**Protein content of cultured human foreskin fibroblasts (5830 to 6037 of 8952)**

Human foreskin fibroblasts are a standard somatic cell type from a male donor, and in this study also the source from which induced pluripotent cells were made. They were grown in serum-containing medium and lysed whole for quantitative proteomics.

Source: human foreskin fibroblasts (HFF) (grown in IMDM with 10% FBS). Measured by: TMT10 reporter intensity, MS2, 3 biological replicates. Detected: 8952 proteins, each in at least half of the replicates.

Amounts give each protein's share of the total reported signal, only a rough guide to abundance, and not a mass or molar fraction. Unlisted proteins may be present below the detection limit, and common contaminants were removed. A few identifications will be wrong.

| rank | gene name | name | amount (ppm) |
| --- | --- | --- | --- |
| 5830 | EXOSC5 | Exosome complex component RRP46 | 23 |
| 5831 | LAYN | Layilin | 23 |
| 5832 | SYT6 | Synaptotagmin-6 | 23 |
| 5833 | CELSR2 | Cadherin EGF LAG seven-pass G-type receptor 2 | 23 |
| 5834 | BNIP3 | BCL2/adenovirus E1B 19 kDa protein-interacting protein 3 | 23 |
| 5835 | SYNJ2BP | Synaptojanin-2-binding protein | 23 |
| 5836 | KPNA3 | Importin subunit alpha-4 | 23 |
| 5837 | CENPI | Centromere protein I | 23 |
| 5838 | NOL7 | U3 small nucleolar RNA-associated protein NOL7 | 23 |
| 5839 | WDTC1 | WD and tetratricopeptide repeats protein 1 | 23 |
| 5840 | ABRACL | Costars family protein ABRACL | 23 |
| 5841 | PDCD2L | Programmed cell death protein 2-like | 23 |
| 5842 | GSPT2 | Eukaryotic peptide chain release factor GTP-binding subunit ERF3B | 23 |
| 5843 | IFT88 | Intraflagellar transport protein 88 homolog | 23 |
| 5844 | ARL15 | ADP-ribosylation factor-like protein 15 | 23 |
| 5845 | TSC22D4 | TSC22 domain family protein 4 | 23 |
| 5846 | BCL2L1 | Bcl-2-like protein 1 | 23 |
| 5847 | PECR | Peroxisomal trans-2-enoyl-CoA reductase | 23 |
| 5848 | ZFPL1 | Zinc finger protein-like 1 | 23 |
| 5849 | SLC19A1 | Reduced folate transporter | 23 |
| 5850 | GATC | Glutamyl-tRNA(Gln) amidotransferase subunit C, mitochondrial | 23 |
| 5851 | SEPHS2 | Selenide, water dikinase 2 | 23 |
| 5852 | CCDC138 | Coiled-coil domain-containing protein 138 | 23 |
| 5853 | TAP1 | Antigen peptide transporter 1 | 23 |
| 5854 | SSU72 | RNA polymerase II subunit A C-terminal domain phosphatase SSU72 | 23 |
| 5855 | PLPP1 | Phospholipid phosphatase 1 | 23 |
| 5856 | ACYP2 | Acylphosphatase-2 | 23 |
| 5857 | IFT22 | Intraflagellar transport protein 22 homolog | 23 |
| 5858 | GGPS1 | Geranylgeranyl pyrophosphate synthase | 23 |
| 5859 | ANKRD26 | Ankyrin repeat domain-containing protein 26 | 23 |
| 5860 | THEMIS2 | Protein THEMIS2 | 23 |
| 5861 | KCTD9 | BTB/POZ domain-containing protein KCTD9 | 23 |
| 5862 | LOXL3 | Lysyl oxidase homolog 3 | 23 |
| 5863 | SERINC1 | Serine incorporator 1 | 23 |
| 5864 | MMAA | Methylmalonic aciduria type A protein, mitochondrial | 23 |
| 5865 | CLPTM1L | Lipid scramblase CLPTM1L | 23 |
| 5866 | NPR2 | Atrial natriuretic peptide receptor 2 | 23 |
| 5867 | FAM20B | Glycosaminoglycan xylosylkinase | 23 |
| 5868 | KMT2B | Histone-lysine N-methyltransferase 2B | 23 |
| 5869 | BLOC1S4 | Biogenesis of lysosome-related organelles complex 1 subunit 4 | 23 |
| 5870 | FAM193B | Protein FAM193B | 23 |
| 5871 | ICAM1 | Intercellular adhesion molecule 1 | 23 |
| 5872 | CD74 | HLA class II histocompatibility antigen gamma chain | 22 |
| 5873 | TCF3 | Transcription factor E2-alpha | 22 |
| 5874 | TRIM44 | Tripartite motif-containing protein 44 | 22 |
| 5875 | CACNA2D2 | Voltage-dependent calcium channel subunit alpha-2/delta-2 | 22 |
| 5876 | DVL1/DVL1P1 | Segment polarity protein dishevelled homolog DVL-1 | 22 |
| 5877 | ADAT3 | Probable inactive tRNA-specific adenosine deaminase-like protein 3 | 22 |
| 5878 | SENP2 | Sentrin-specific protease 2 | 22 |
| 5879 | POLR3F | DNA-directed RNA polymerase III subunit RPC6 | 22 |
| 5880 | PLEKHF2 | Pleckstrin homology domain-containing family F member 2 | 22 |
| 5881 | SENP7 | Sentrin-specific protease 7 | 22 |
| 5882 | TMEM65 | Transmembrane protein 65 | 22 |
| 5883 | UBTD2 | Ubiquitin domain-containing protein 2 | 22 |
| 5884 | SORBS1 | Sorbin and SH3 domain-containing protein 1 | 22 |
| 5885 | AP1S2 | AP-1 complex subunit sigma-2 | 22 |
| 5886 | ZWINT | Outer kinetochore KNL1 complex subunit ZWINT | 22 |
| 5887 | RGN | Regucalcin | 22 |
| 5888 | GEMIN7 | Gem-associated protein 7 | 22 |
| 5889 | PIAS4 | E3 SUMO-protein ligase PIAS4 | 22 |
| 5890 | SIKE1 | Suppressor of IKBKE 1 | 22 |
| 5891 | DSCC1 | Sister chromatid cohesion protein DCC1 | 22 |
| 5892 | TEX264 | Testis-expressed protein 264 | 22 |
| 5893 | ATP9A | Probable phospholipid-transporting ATPase IIA | 22 |
| 5894 | CERCAM | Inactive glycosyltransferase 25 family member 3 | 22 |
| 5895 | LZTS1 | Leucine zipper putative tumor suppressor 1 | 22 |
| 5896 | ABCB10 | ATP-binding cassette sub-family B member 10, mitochondrial | 22 |
| 5897 | WWOX | WW domain-containing oxidoreductase | 22 |
| 5898 | CHURC1-FNTB | Protein farnesyltransferase subunit beta | 22 |
| 5899 | RIOX2 | Ribosomal oxygenase 2 | 22 |
| 5900 | REPIN1 | DNA-binding protein REPIN1 | 22 |
| 5901 | MED18 | Mediator of RNA polymerase II transcription subunit 18 | 22 |
| 5902 | OXNAD1 | Oxidoreductase NAD-binding domain-containing protein 1 | 22 |
| 5903 | TMED5 | Transmembrane emp24 domain-containing protein 5 | 22 |
| 5904 | IFIT2 | Interferon-induced protein with tetratricopeptide repeats 2 | 22 |
| 5905 | ATP6AP2 | Renin receptor | 22 |
| 5906 | PLEKHO1 | Pleckstrin homology domain-containing family O member 1 | 22 |
| 5907 | NLRX1 | NLR family member X1 | 22 |
| 5908 | EVI5L | EVI5-like protein | 22 |
| 5909 | TRAPPC2B/TRAPPC2 | Trafficking protein particle complex subunit 2B | 22 |
| 5910 | PCBP3 | Poly(rC)-binding protein 3 | 22 |
| 5911 | MRPS24 | Small ribosomal subunit protein uS3m | 22 |
| 5912 | RBM4B | RNA-binding protein 4B | 22 |
| 5913 | KIAA1755 | Uncharacterized protein KIAA1755 | 22 |
| 5914 | NDUFAF5 | Arginine-hydroxylase NDUFAF5, mitochondrial | 22 |
| 5915 | VPS13B | Intermembrane lipid transfer protein VPS13B | 22 |
| 5916 | NUBPL | Iron-sulfur cluster transfer protein NUBPL | 22 |
| 5917 | PM20D2 | Xaa-Arg dipeptidase | 22 |
| 5918 | STK35 | Serine/threonine-protein kinase 35 | 22 |
| 5919 | TCEAL2 | Transcription elongation factor A protein-like 2 | 22 |
| 5920 | DAPK1 | Death-associated protein kinase 1 | 22 |
| 5921 | PLCD3 | 1-phosphatidylinositol 4,5-bisphosphate phosphodiesterase delta-3 | 22 |
| 5922 | CUEDC2 | CUE domain-containing protein 2 | 22 |
| 5923 | FBXO3 | F-box only protein 3 | 22 |
| 5924 | GSTA4 | Glutathione S-transferase A4 | 22 |
| 5925 | DOP1A | Protein DOP1A | 22 |
| 5926 | KDM6A | Lysine-specific demethylase 6A | 22 |
| 5927 | TSPAN14 | Tetraspanin-14 | 22 |
| 5928 | ATP11B | Phospholipid-transporting ATPase IF | 22 |
| 5929 | ZNF121 | Zinc finger protein 121 | 22 |
| 5930 | ERG28 | Ergosterol biosynthetic protein 28 homolog | 22 |
| 5931 | TFAP4 | Transcription factor AP-4 | 22 |
| 5932 | SETMAR | Histone-lysine N-methyltransferase SETMAR | 22 |
| 5933 | SMIM12 | Small integral membrane protein 12 | 22 |
| 5934 | APOBEC3C | DNA dC->dU-editing enzyme APOBEC-3C | 22 |
| 5935 | CORO2A | Coronin-2A | 22 |
| 5936 | PTRH2 | Peptidyl-tRNA hydrolase 2, mitochondrial | 22 |
| 5937 | SNX14 | Sorting nexin-14 | 22 |
| 5938 | SLIT3 | Slit homolog 3 protein | 22 |
| 5939 | FHIP2B | FHF complex subunit HOOK-interacting protein 2B | 22 |
| 5940 | EIF2AK3 | Eukaryotic translation initiation factor 2-alpha kinase 3 | 22 |
| 5941 | DCAF16 | DDB1- and CUL4-associated factor 16 | 22 |
| 5942 | MGARP | Protein MGARP | 22 |
| 5943 | LRRC8D | Volume-regulated anion channel subunit LRRC8D | 22 |
| 5944 | BRPF3 | Bromodomain and PHD finger-containing protein 3 | 22 |
| 5945 | CEP44 | Centrosomal protein of 44 kDa | 22 |
| 5946 | ERI1 | 3'-5' exoribonuclease 1 | 22 |
| 5947 | RNF123 | E3 ubiquitin-protein ligase RNF123 | 22 |
| 5948 | SCRN3 | Secernin-3 | 22 |
| 5949 | STX6 | Syntaxin-6 | 22 |
| 5950 | NHSL1 | NHS-like protein 1 | 22 |
| 5951 | SMG5 | Nonsense-mediated mRNA decay factor SMG5 | 22 |
| 5952 | TEAD1 | Transcriptional enhancer factor TEF-1 | 22 |
| 5953 | HPS5 | BLOC-2 complex member HPS5 | 22 |
| 5954 | WDR76 | WD repeat-containing protein 76 | 22 |
| 5955 | LENG1 | Leukocyte receptor cluster member 1 | 22 |
| 5956 | NDRG2 | Protein NDRG2 | 22 |
| 5957 | DIPK2A | Divergent protein kinase domain 2A | 22 |
| 5958 | PJA1 | E3 ubiquitin-protein ligase Praja-1 | 22 |
| 5959 | SLC25A15 | Mitochondrial ornithine transporter 1 | 22 |
| 5960 | INTS15 | Integrator complex subunit 15 | 22 |
| 5961 | PPP2CB | Serine/threonine-protein phosphatase 2A catalytic subunit beta isoform | 22 |
| 5962 | SYNGR2 | Synaptogyrin-2 | 22 |
| 5963 | C11orf54 | Ester hydrolase C11orf54 | 22 |
| 5964 | MTX1 | Metaxin-1 | 22 |
| 5965 | SEC61G | Protein transport protein Sec61 subunit gamma | 21 |
| 5966 | GDPD1 | Lysophospholipase D GDPD1 | 21 |
| 5967 | ITGB6 | Integrin beta-6 | 21 |
| 5968 | SF3B4 | Splicing factor 3B subunit 4 | 21 |
| 5969 | MCUB | Calcium uniporter regulatory subunit MCUb, mitochondrial | 21 |
| 5970 | GALNT6 | Polypeptide N-acetylgalactosaminyltransferase 6 | 21 |
| 5971 | YOD1 | Ubiquitin thioesterase OTU1 | 21 |
| 5972 | EPHB6 | Ephrin type-B receptor 6 | 21 |
| 5973 | PHYHIPL | Phytanoyl-CoA hydroxylase-interacting protein-like | 21 |
| 5974 | VPS72 | Vacuolar protein sorting-associated protein 72 homolog | 21 |
| 5975 | ZNF521 | Zinc finger protein 521 | 21 |
| 5976 | TTF1 | Transcription termination factor 1 | 21 |
| 5977 | BMP1 | Bone morphogenetic protein 1 | 21 |
| 5978 | GEMIN8 | Gem-associated protein 8 | 21 |
| 5979 | ABAT | 4-aminobutyrate aminotransferase, mitochondrial | 21 |
| 5980 | RNF126 | E3 ubiquitin-protein ligase RNF126 | 21 |
| 5981 | KDM4A | Lysine-specific demethylase 4A | 21 |
| 5982 | GMEB2 | Glucocorticoid modulatory element-binding protein 2 | 21 |
| 5983 | RNASEL | 2-5A-dependent ribonuclease | 21 |
| 5984 | ATP1A3 | Sodium/potassium-transporting ATPase subunit alpha-3 | 21 |
| 5985 | XPR1 | Solute carrier family 53 member 1 | 21 |
| 5986 | COL22A1 | Collagen alpha-1(XXII) chain | 21 |
| 5987 | GMIP | GEM-interacting protein | 21 |
| 5988 | TTC33 | Tetratricopeptide repeat protein 33 | 21 |
| 5989 | TIMP1 | Metalloproteinase inhibitor 1 | 21 |
| 5990 | PLEKHG4B | Pleckstrin homology domain-containing family G member 4B | 21 |
| 5991 | GEMIN2 | Gem-associated protein 2 | 21 |
| 5992 | CLGN | Calmegin | 21 |
| 5993 | NDUFAF7 | Protein arginine methyltransferase NDUFAF7, mitochondrial | 21 |
| 5994 | RMI1 | RecQ-mediated genome instability protein 1 | 21 |
| 5995 | FRMD4A | FERM domain-containing protein 4A | 21 |
| 5996 | ASB6 | Ankyrin repeat and SOCS box protein 6 | 21 |
| 5997 | OPA3 | Optic atrophy 3 protein | 21 |
| 5998 | CTTNBP2 | Cortactin-binding protein 2 | 21 |
| 5999 | POLR2J | DNA-directed RNA polymerase II subunit RPB11-a | 21 |
| 6000 | MALSU1 | Mitochondrial assembly of ribosomal large subunit protein 1 | 21 |
| 6001 | ZFTRAF1 | Zinc finger TRAF-type-containing protein 1 | 21 |
| 6002 | ZNF384 | Zinc finger protein 384 | 21 |
| 6003 | TBC1D22B | TBC1 domain family member 22B | 21 |
| 6004 | ERF | ETS domain-containing transcription factor ERF | 21 |
| 6005 | ABRAXAS1 | BRCA1-A complex subunit Abraxas 1 | 21 |
| 6006 | RAB25 | Ras-related protein Rab-25 | 21 |
| 6007 | MED8 | Mediator of RNA polymerase II transcription subunit 8 | 21 |
| 6008 | FIGN | Fidgetin | 21 |
| 6009 | MINK1 | Misshapen-like kinase 1 | 21 |
| 6010 | PPM1H | Protein phosphatase 1H | 21 |
| 6011 | ALG3 | Dol-P-Man:Man(5)GlcNAc(2)-PP-Dol alpha-1,3-mannosyltransferase | 21 |
| 6012 | FBLL1 | RNA 2'-O-methyltransferase FBLL1 | 21 |
| 6013 | MFSD11 | UNC93-like protein MFSD11 | 21 |
| 6014 | HINT3 | Adenosine 5'-monophosphoramidase HINT3 | 21 |
| 6015 | TNFAIP2 | Tumor necrosis factor alpha-induced protein 2 | 21 |
| 6016 | ZRSR2 | U2 small nuclear ribonucleoprotein auxiliary factor 35 kDa subunit-related protein 2 | 21 |
| 6017 | TDP2 | Tyrosyl-DNA phosphodiesterase 2 | 21 |
| 6018 | ARFGEF3 | Brefeldin A-inhibited guanine nucleotide-exchange protein 3 | 21 |
| 6019 | C3orf38 | Uncharacterized protein C3orf38 | 21 |
| 6020 | NAXD | ATP-dependent (S)-NAD(P)H-hydrate dehydratase | 21 |
| 6021 | CTNND2 | Catenin delta-2 | 21 |
| 6022 | DUSP11 | RNA/RNP complex-1-interacting phosphatase | 21 |
| 6023 | SKA1 | SKA complex subunit 1 | 21 |
| 6024 | IMPA2 | Inositol monophosphatase 2 | 21 |
| 6025 | CAV2 | Caveolin-2 | 21 |
| 6026 | KCNAB2 | Voltage-gated potassium channel subunit beta-2 | 21 |
| 6027 | SLC41A3 | Solute carrier family 41 member 3 | 21 |
| 6028 | ETNK1 | Ethanolamine kinase 1 | 21 |
| 6029 | AGO3 | Protein argonaute-3 | 21 |
| 6030 | SNCG | Gamma-synuclein | 21 |
| 6031 | MIEF1 | Mitochondrial dynamics protein MIEF1 | 21 |
| 6032 | SLC35A4 | SLC35A4 upstream open reading frame protein | 21 |
| 6033 | MSL1 | Male-specific lethal 1 homolog | 21 |
| 6034 | SHKBP1 | SH3KBP1-binding protein 1 | 21 |
| 6035 | ICE2 | Little elongation complex subunit 2 | 21 |
| 6036 | IP6K1 | Inositol hexakisphosphate kinase 1 | 21 |
| 6037 | TSR3 | 18S rRNA aminocarboxypropyltransferase | 21 |